## Proteome of TMN-selected Escherichia coli Ec478 variant 3 grown as biofilm without biocide (1 to 235 of 2352)

Variant 3 was selected from biofilms of E. coli strain Ec478 during about a month of exposure to TMN, a cationic amine biocide. Variants of this kind often carried mutations in lipopolysaccharide synthesis genes and tolerated rifampicin slightly better. The variant was grown as a 72 h biofilm in diluted tryptic soy broth, then kept 24 h at 20 °C in fresh medium without biocide, and whole cells were lysed.

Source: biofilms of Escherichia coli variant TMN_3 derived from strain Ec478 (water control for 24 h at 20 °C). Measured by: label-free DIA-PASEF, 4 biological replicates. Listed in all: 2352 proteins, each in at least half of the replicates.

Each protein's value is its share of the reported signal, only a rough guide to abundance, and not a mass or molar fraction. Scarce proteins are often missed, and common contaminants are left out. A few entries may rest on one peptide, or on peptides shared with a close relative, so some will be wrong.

| gene | protein | amount (%) |
| --- | --- | --- |
| cspA | Cold shock protein CspA | 2 |
| hupA | DNA-binding protein HU-alpha | 1.3 |
| cspC | Cold shock-like protein CspC | 1.1 |
| cspE | Cold shock-like protein CspE | 1.1 |
| rpsP | Small ribosomal subunit protein bS16 | 1.1 |
| rplQ | Large ribosomal subunit protein bL17 | 0.98 |
| tufA/tufB | Elongation factor Tu 1 | 0.88 |
| rplF | Large ribosomal subunit protein uL6 | 0.81 |
| eno | Enolase | 0.81 |
| ompA | Outer membrane protein A | 0.8 |
| rplL | Large ribosomal subunit protein bL12 | 0.77 |
| rplA | Large ribosomal subunit protein uL1 | 0.76 |
| gapA | Glyceraldehyde-3-phosphate dehydrogenase A | 0.75 |
| aspA | Aspartate ammonia-lyase | 0.75 |
| osmY | Osmotically-inducible protein Y | 0.71 |
| pflB | Formate acetyltransferase 1 | 0.66 |
| hns | DNA-binding protein H-NS | 0.65 |
| gadA | Glutamate decarboxylase alpha | 0.65 |
| tpx | Thiol peroxidase | 0.63 |
| rplC | Large ribosomal subunit protein uL3 | 0.61 |
| rpsI | Small ribosomal subunit protein uS9 | 0.6 |
| fusA | Elongation factor G | 0.59 |
| mdh | Malate dehydrogenase | 0.58 |
| rplY | Large ribosomal subunit protein bL25 | 0.58 |
| aceA | Isocitrate lyase | 0.55 |
| wrbA | NAD(P)H dehydrogenase (quinone) | 0.51 |
| frr | Ribosome-recycling factor | 0.49 |
| rpsD | Small ribosomal subunit protein uS4 | 0.48 |
| pgk | Phosphoglycerate kinase | 0.48 |
| rpsR | Small ribosomal subunit protein bS18 | 0.48 |
| rpmD | Large ribosomal subunit protein uL30 | 0.47 |
| ridA | 2-iminobutanoate/2-iminopropanoate deaminase | 0.47 |
| rpsE | Small ribosomal subunit protein uS5 | 0.46 |
| fbaA | Fructose-bisphosphate aldolase class 2 | 0.45 |
| rplX | Large ribosomal subunit protein uL24 | 0.45 |
| adk | Adenylate kinase | 0.45 |
| ompC | Outer membrane porin C | 0.42 |
| sra | Stationary-phase-induced ribosome-associated protein | 0.42 |
| groEL | Chaperonin GroEL | 0.42 |
| icd | Isocitrate dehydrogenase [NADP] | 0.42 |
| tig | Trigger factor | 0.4 |
| rpsT | Small ribosomal subunit protein bS20 | 0.4 |
| tsf | Elongation factor Ts | 0.4 |
| atpD | ATP synthase subunit beta | 0.4 |
| talB | Transaldolase B | 0.39 |
| rpsJ | Small ribosomal subunit protein uS10 | 0.39 |
| rpsB | Small ribosomal subunit protein uS2 | 0.38 |
| trxA | Thioredoxin 1 | 0.37 |
| rplN | Large ribosomal subunit protein uL14 | 0.36 |
| rpsG | Small ribosomal subunit protein uS7 | 0.36 |
| rpsA | Small ribosomal subunit protein bS1 | 0.36 |
| rpsF | Small ribosomal subunit protein bS6 | 0.35 |
| glyA | Serine hydroxymethyltransferase | 0.35 |
| galU | UTP--glucose-1-phosphate uridylyltransferase | 0.35 |
| rplM | Large ribosomal subunit protein uL13 | 0.35 |
| rplU | Large ribosomal subunit protein bL21 | 0.35 |
| ndk | Nucleoside diphosphate kinase | 0.34 |
| rplE | Large ribosomal subunit protein uL5 | 0.34 |
| skp | Chaperone protein Skp | 0.33 |
| atpA | ATP synthase subunit alpha | 0.33 |
| rpoB | DNA-directed RNA polymerase subunit beta | 0.33 |
| gadC | Glutamate/gamma-aminobutyrate antiporter | 0.32 |
| rplJ | Large ribosomal subunit protein uL10 | 0.32 |
| pckA | Phosphoenolpyruvate carboxykinase (ATP) | 0.32 |
| ahpC | Alkyl hydroperoxide reductase C | 0.32 |
| purA | Adenylosuccinate synthetase | 0.31 |
| fkpA | FKBP-type peptidyl-prolyl cis-trans isomerase FkpA | 0.31 |
| gpmA | 2,3-bisphosphoglycerate-dependent phosphoglycerate mutase | 0.31 |
| rplK | Large ribosomal subunit protein uL11 | 0.31 |
| rpsU | Small ribosomal subunit protein bS21 | 0.31 |
| rplI | Large ribosomal subunit protein bL9 | 0.31 |
| efp | Elongation factor P | 0.3 |
| ihfB | Integration host factor subunit beta | 0.3 |
| rplB | Large ribosomal subunit protein uL2 | 0.3 |
| pnp | Polyribonucleotide nucleotidyltransferase | 0.28 |
| rpsM | Small ribosomal subunit protein uS13 | 0.28 |
| ygiW | Protein YgiW | 0.27 |
| rplD | Large ribosomal subunit protein uL4 | 0.27 |
| fklB | FKBP-type 22 kDa peptidyl-prolyl cis-trans isomerase | 0.27 |
| pykF | Pyruvate kinase I | 0.27 |
| cysK | Cysteine synthase A | 0.27 |
| ompX | Outer membrane protein X | 0.27 |
| aceE | Pyruvate dehydrogenase E1 component | 0.26 |
| pepD | Cytosol non-specific dipeptidase | 0.26 |
| pfkA | ATP-dependent 6-phosphofructokinase isozyme 1 | 0.26 |
| rpsK | Small ribosomal subunit protein uS11 | 0.26 |
| accB | Biotin carboxyl carrier protein of acetyl-CoA carboxylase | 0.25 |
| dnaK | Chaperone protein DnaK | 0.25 |
| sucC | Succinate--CoA ligase [ADP-forming] subunit beta | 0.25 |
| yjbJ | UPF0337 protein YjbJ | 0.25 |
| acpP | Acyl carrier protein | 0.25 |
| rpoC | DNA-directed RNA polymerase subunit beta' | 0.25 |
| upp | Uracil phosphoribosyltransferase | 0.24 |
| ihfA | Integration host factor subunit alpha | 0.24 |
| arcA | Aerobic respiration control protein ArcA | 0.24 |
| purC | Phosphoribosylaminoimidazole-succinocarboxamide synthase | 0.24 |
| uspF | Universal stress protein F | 0.24 |
| rpmB | Large ribosomal subunit protein bL28 | 0.23 |
| ycaC | Probable hydrolase YcaC | 0.23 |
| ompW | Outer membrane protein W | 0.23 |
| kbp | Potassium binding protein Kbp | 0.23 |
| ppa | Inorganic pyrophosphatase | 0.22 |
| aceF | Dihydrolipoyllysine-residue acetyltransferase component of pyruvate dehydrogenase complex | 0.22 |
| elaB | Protein ElaB | 0.22 |
| adhE | Bifunctional aldehyde-alcohol dehydrogenase AdhE | 0.22 |
| rpmA | Large ribosomal subunit protein bL27 | 0.22 |
| crr | PTS system glucose-specific EIIA component | 0.21 |
| rplO | Large ribosomal subunit protein uL15 | 0.21 |
| mglB | D-galactose/methyl-galactoside binding periplasmic protein MglB | 0.21 |
| sucD | Succinate--CoA ligase [ADP-forming] subunit alpha | 0.21 |
| tpiA | Triosephosphate isomerase | 0.21 |
| sspA | Stringent starvation protein A | 0.21 |
| rraA | Regulator of ribonuclease activity A | 0.2 |
| cspG | Cold shock-like protein CspG | 0.2 |
| gpt | Xanthine-guanine phosphoribosyltransferase | 0.2 |
| cydA | Cytochrome bd-I ubiquinol oxidase subunit 1 | 0.2 |
| rplS | Large ribosomal subunit protein bL19 | 0.2 |
| gltI | Glutamate/aspartate import solute-binding protein | 0.2 |
| sucB | Dihydrolipoyllysine-residue succinyltransferase component of 2-oxoglutarate dehydrogenase complex | 0.19 |
| fabI | Enoyl-[acyl-carrier-protein] reductase [NADH] FabI | 0.19 |
| rpsH | Small ribosomal subunit protein uS8 | 0.19 |
| rpsC | Small ribosomal subunit protein uS3 | 0.19 |
| yahO | Uncharacterized protein YahO | 0.19 |
| sodA | Superoxide dismutase [Mn] | 0.19 |
| rplV | Large ribosomal subunit protein uL22 | 0.19 |
| grcA | Autonomous glycyl radical cofactor | 0.19 |
| astC | Succinylornithine transaminase | 0.19 |
| grxC | Glutaredoxin 3 | 0.19 |
| yaeH | UPF0325 protein YaeH | 0.19 |
| prs | Ribose-phosphate pyrophosphokinase | 0.19 |
| yqjD | Uncharacterized protein YqjD | 0.19 |
| purD | Phosphoribosylamine--glycine ligase | 0.19 |
| lpp | Major outer membrane lipoprotein Lpp | 0.18 |
| gmhA | Phosphoheptose isomerase | 0.18 |
| deaD | ATP-dependent RNA helicase DeaD | 0.18 |
| rho | Transcription termination factor Rho | 0.18 |
| gnd | 6-phosphogluconate dehydrogenase, decarboxylating | 0.18 |
| yiaF | Uncharacterized protein YiaF | 0.18 |
| pta | Phosphate acetyltransferase | 0.17 |
| bipA | Large ribosomal subunit assembly factor BipA | 0.17 |
| rpsN | Small ribosomal subunit protein uS14 | 0.17 |
| hslU | ATP-dependent protease ATPase subunit HslU | 0.17 |
| oppA | Periplasmic oligopeptide-binding protein OppA | 0.17 |
| metK | S-adenosylmethionine synthase | 0.17 |
| ppnP | Pyrimidine/purine nucleoside phosphorylase | 0.17 |
| aspC | Aspartate aminotransferase | 0.16 |
| thrS | Threonine--tRNA ligase | 0.16 |
| yfcZ | UPF0381 protein YfcZ | 0.16 |
| ptsI | Phosphoenolpyruvate-protein phosphotransferase | 0.16 |
| carA | Carbamoyl phosphate synthase small chain | 0.16 |
| rpmF | Large ribosomal subunit protein bL32 | 0.16 |
| lpxA | Acyl-[acyl-carrier-protein]--UDP-N-acetylglucosamine O-acyltransferase | 0.16 |
| tktA | Transketolase 1 | 0.16 |
| rpmG | Large ribosomal subunit protein bL33 | 0.15 |
| ompF | Outer membrane porin F | 0.15 |
| kbl | 2-amino-3-ketobutyrate coenzyme A ligase | 0.15 |
| glnH | Glutamine-binding periplasmic protein | 0.15 |
| ribB | 3,4-dihydroxy-2-butanone 4-phosphate synthase | 0.15 |
| rpsL | Small ribosomal subunit protein uS12 | 0.15 |
| infB | Translation initiation factor IF-2 | 0.15 |
| hupB | DNA-binding protein HU-beta | 0.15 |
| deoB | Phosphopentomutase | 0.15 |
| fabG | 3-oxoacyl-[acyl-carrier-protein] reductase FabG | 0.14 |
| nusG | Transcription termination/antitermination protein NusG | 0.14 |
| yebF | Protein YebF | 0.14 |
| fldA | Flavodoxin 1 | 0.14 |
| gltA | Citrate synthase | 0.14 |
| ydcL | Uncharacterized lipoprotein YdcL | 0.14 |
| asnS | Asparagine--tRNA ligase | 0.14 |
| rpsO | Small ribosomal subunit protein uS15 | 0.14 |
| kdsA | 2-dehydro-3-deoxyphosphooctonate aldolase | 0.14 |
| luxS | S-ribosylhomocysteine lyase | 0.14 |
| fabB | 3-oxoacyl-[acyl-carrier-protein] synthase 1 | 0.13 |
| pgl | 6-phosphogluconolactonase | 0.13 |
| hflC | Modulator of FtsH protease HflC | 0.13 |
| guaB | Inosine-5'-monophosphate dehydrogenase | 0.13 |
| gpmI | 2,3-bisphosphoglycerate-independent phosphoglycerate mutase | 0.13 |
| atpG | ATP synthase gamma chain | 0.13 |
| lysS | Lysine--tRNA ligase | 0.13 |
| frdB | Fumarate reductase iron-sulfur subunit | 0.13 |
| rpiA | Ribose-5-phosphate isomerase A | 0.13 |
| deoD | Purine nucleoside phosphorylase DeoD-type | 0.13 |
| fabF | 3-oxoacyl-[acyl-carrier-protein] synthase 2 | 0.13 |
| dapA | 4-hydroxy-tetrahydrodipicolinate synthase | 0.13 |
| accC | Biotin carboxylase | 0.13 |
| yajQ | Nucleotide-binding protein YajQ | 0.13 |
| ppiB | Peptidyl-prolyl cis-trans isomerase B | 0.13 |
| carB | Carbamoyl phosphate synthase large chain | 0.12 |
| rbsB | Ribose import binding protein RbsB | 0.12 |
| sodB | Superoxide dismutase [Fe] | 0.12 |
| rpoA | DNA-directed RNA polymerase subunit alpha | 0.12 |
| sdhA | Succinate dehydrogenase flavoprotein subunit | 0.12 |
| acnB | Aconitate hydratase B | 0.12 |
| elbB | Glyoxalase ElbB | 0.12 |
| dkgA | Methylglyoxal reductase DkgA | 0.12 |
| yfiF | Uncharacterized tRNA/rRNA methyltransferase YfiF | 0.12 |
| tolB | Tol-Pal system protein TolB | 0.12 |
| purH | Bifunctional purine biosynthesis protein PurH | 0.12 |
| recA | Protein RecA | 0.12 |
| mtnN | 5'-methylthioadenosine/S-adenosylhomocysteine nucleosidase | 0.11 |
| yajC | Sec translocon accessory complex subunit YajC | 0.11 |
| yjdN | Protein YjdN | 0.11 |
| hfq | RNA-binding protein Hfq | 0.11 |
| minD | Septum site-determining protein MinD | 0.11 |
| chrR | Quinone reductase | 0.11 |
| nfuA | Fe/S biogenesis protein NfuA | 0.11 |
| nmpC | Putative outer membrane porin protein NmpC | 0.11 |
| lrp | Leucine-responsive regulatory protein | 0.11 |
| yhbY | RNA-binding protein YhbY | 0.11 |
| nusA | Transcription termination/antitermination protein NusA | 0.11 |
| groES | Co-chaperonin GroES | 0.11 |
| ftsH | ATP-dependent zinc metalloprotease FtsH | 0.11 |
| rcsB | Transcriptional regulatory protein RcsB | 0.11 |
| rraB | Regulator of ribonuclease activity B | 0.11 |
| lon | Lon protease | 0.11 |
| aceB | Malate synthase A | 0.11 |
| pykA | Pyruvate kinase II | 0.11 |
| cbpA | Curved DNA-binding protein | 0.11 |
| yciI | Protein YciI | 0.11 |
| cspI | Cold shock-like protein CspI | 0.11 |
| infC | Translation initiation factor IF-3 | 0.1 |
| yccJ | Uncharacterized protein YccJ | 0.1 |
| glnA | Glutamine synthetase | 0.1 |
| tcyJ | L-cystine-binding protein TcyJ | 0.1 |
| dppA | Dipeptide-binding protein | 0.1 |
| gstB | Glutathione S-transferase GstB | 0.1 |
| gcvT | Aminomethyltransferase | 0.1 |
| purE | N5-carboxyaminoimidazole ribonucleotide mutase | 0.1 |
| pyrG | CTP synthase | 0.1 |
| ydgA | Protein YdgA | 0.1 |
| crl | Sigma factor-binding protein Crl | 0.1 |
| ackA | Acetate kinase | 0.1 |
| udp | Uridine phosphorylase | 0.1 |
| tdh | L-threonine 3-dehydrogenase | 0.1 |
| rplR | Large ribosomal subunit protein uL18 | 0.1 |

CspA is the most abundant protein, with CspC and CspE close behind, matching growth at 20 °C. The top also includes antioxidant proteins such as thiol peroxidase (tpx), thioredoxin and the quinone reductase WrbA, together with the porins OmpA and OmpC.